## Igtp (Interferon gamma induced GTPase) in Rattus norvegicus [A0A8I5ZSB0]

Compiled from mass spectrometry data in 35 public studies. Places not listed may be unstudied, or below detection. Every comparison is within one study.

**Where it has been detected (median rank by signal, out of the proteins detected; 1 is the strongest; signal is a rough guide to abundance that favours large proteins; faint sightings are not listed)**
  R28 cells  rank 680 of 4200 (1 study)
  liver  rank 930 of 3600 (8 studies, middle half 710 to 1100)
  biotube graft  rank 740 of 1600 (1 study)
  cardiomyocytes  rank 1400 of 5500 (1 study)
  atrial cardiomyocytes  rank 1600 of 4400 (1 study)
  lung  rank 2400 of 7600 (2 studies, 1700 to 3100)
  kidney  rank 2200 of 6200 (4 studies, 790 to 2800)
  neurointermediate lobe of pituitary  rank 2400 of 7400 (2 studies, 2300 to 2500)
  heart  rank 2400 of 5500 (4 studies, 1800 to 2500)
  glomerulus  rank 2600 of 6200 (1 study)
  right atrium  rank 2600 of 5700 (1 study)
  prostate  rank 2100 of 3900 (1 study)
  left atrium  rank 2600 of 5600 (1 study)
  right ventricle  rank 2600 of 5300 (1 study)
  kidney tubules  rank 2800 of 5900 (1 study)
  heart left ventricle  rank 2100 of 3300 (2 studies, 2100 to 2200)
  left ventricle  rank 2700 of 5400 (1 study)
  spinal cord  rank 3600 of 6700 (2 studies, 3000 to 4200)
  cultured neuronal cells  rank 3600 of 6300 (1 study)
  NR8383 cells  rank 3700 of 6000 (1 study)
  INS-1E cells  rank 5000 of 10000 (1 study)
  hippocampus  rank 4900 of 7700 (2 studies, 3500 to 6300)

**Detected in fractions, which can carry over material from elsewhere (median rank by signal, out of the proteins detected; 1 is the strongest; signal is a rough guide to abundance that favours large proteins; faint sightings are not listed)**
  liver, microsomes  rank 990 of 5400 (1 study)

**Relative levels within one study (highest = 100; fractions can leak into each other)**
  lung 100, kidney 74, skeletal muscle 51, testis 22
  tumor cell spheroids 100, microvascular fragment spheroids 43, angiotumoroids 41
  fractions of INS-1E cells: membranes 100, whole 41, nucleus 14

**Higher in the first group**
  hippocampus of 8.5-month-old male rats | NHE6 knockout vs wild type | 1.9-fold (n=7)
  neonatal rat ventricular myocytes in culture | Tbx18 transduction vs GFP transduction | 2.2-fold (n=5)

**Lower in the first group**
  angiotumoroids of primary rat breast tumor cells co-cultured with adipose-derived microvascular fragments in low-attachment culture vs spheroids of primary rat breast tumor cells grown in low-attachment culture | angiotumoroid (tumor cells plus microvascular fragments) vs tumor cell spheroid | 2.4-fold (n=4)

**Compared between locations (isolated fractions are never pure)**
  Rattus norvegicus INS-1E cells | membrane fraction vs total lysate | 2-fold higher (n=3)
  Rattus norvegicus INS-1E cells | nucleus vs total lysate | 2.8-fold lower (n=3)
  Rattus norvegicus | kidney vs liver | 1.6-fold lower (n=3)
  Rattus norvegicus | testis vs kidney | 3.2-fold lower (n=4)